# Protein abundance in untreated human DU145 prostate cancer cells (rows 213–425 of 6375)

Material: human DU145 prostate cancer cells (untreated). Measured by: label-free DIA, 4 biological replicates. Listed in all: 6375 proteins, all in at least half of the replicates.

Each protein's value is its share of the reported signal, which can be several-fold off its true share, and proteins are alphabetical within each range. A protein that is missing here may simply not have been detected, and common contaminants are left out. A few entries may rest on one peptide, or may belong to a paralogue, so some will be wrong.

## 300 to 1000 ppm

• AARS1
• ACADSB
• ACAT2
• ACBD5
• ACTR2
• ADH5
• AHSA1
• AKR1A1
• ANP32A
• ANP32E
• ANXA4
• ANXA7
• AP3B1
• APRT
• ARPC4
• ASNS
• ATIC
• ATP1A1
• ATP5MF
• BANF1
• BOLA2
• BSG
• C1QBP
• CALR
• CALU
• CANX
• CAP1
• CAPNS1
• CAPZA1
• CAPZB
• CAV1
• CAVIN1
• CCT2
• CCT4
• CCT6A
• CCT7
• CDC37
• CMPK1
• COX4I1
• CS
• CSE1L
• CTSB
• CYB5R3
• DDX23
• DDX39B
• DHX9
• DLAT
• DNAJC8
• EFHD2
• EIF3A
• EIF3E
• EIF3F
• EIF4A3
• EIF4B
• EIF5
• FABP5
• FASN
• FEN1
• FKBP1A
• FUS
• G3BP1
• GANAB
• GLO1
• GLRX3
• GLS
• GNAS
• GOT2
• H1-5
• H4C1
• HMGB1
• HNRNPA3
• HNRNPAB
• HNRNPDL
• HNRNPF
• HNRNPL
• HNRNPM
• HSPA4
• IARS1
• ILF3
• IQGAP1
• KARS1
• KHSRP
• KPNA2
• LASP1
• LGALS3
• LMNB1
• LMNB2
• LRPPRC
• LRRC59
• MT-CO2
• MTHFD1
• MYL12B/MYL12A
• MYOF
• NACA
• NANS
• NASP
• NCEH1
• NCLN
• NPEPPS
• NSUN2
• NUDC
• OCIAD1
• PAICS
• PCBD1
• PCNA
• PDIA4
• PEBP1
• PGD
• PGRMC1
• PHB1
• PHB2
• PLIN3
• PLS3
• PNP
• PPA1
• PPA2
• PPIB
• PPP2R1A
• PRKCSH
• PSAT1
• PSMA2
• PSMA3
• PSMA4
• PSMA6
• PSMA7
• PSMB1
• PSMB4
• PSMB5
• PSMB7
• PSMC2
• PSMC4
• PSMD2
• PSME1
• PTBP1
• PTGES3
• PYGL
• RAB7A
• RAC1
• RACK1
• RAD23B
• RARS1
• RBMX
• RHOA
• RPL17
• RPL19
• RPL21
• RPL23
• RPL24
• RPL28
• RPL29
• RPL35
• RPL36
• RPL39/RPL39P5
• RPL7A
• RPS19
• RPS2
• RPS23
• RPS24
• RPS26
• RPS6KA3
• RPS7
• RRM2
• RUVBL1
• RUVBL2
• S100A11
• S100A13
• SARNP
• SERBP1
• SF3B3
• SFPQ
• SHMT2
• SLC25A3
• SLC25A6
• SLC3A2
• SLX9
• SNRPD1
• SNRPD2
• SNRPD3
• SNRPE
• SNU13
• SPTAN1
• SRI
• SRP9
• SRSF1
• SRSF3
• SRSF7
• STMN1
• SUB1
• SUMO2
• TALDO1
• TARS1
• TES
• TLN1
• TMX1
• TPD52L2
• TRIM28
• TUBB6
• TUFM
• TXNDC17
• TXNDC5
• U2AF1
• UAP1
• UBA1
• UBE2N
• UBE2V1
• UBE2V2
• UPP1
• VAPA
• VDAC1
• WDR1
• XRCC6
• YBX1
• ZYX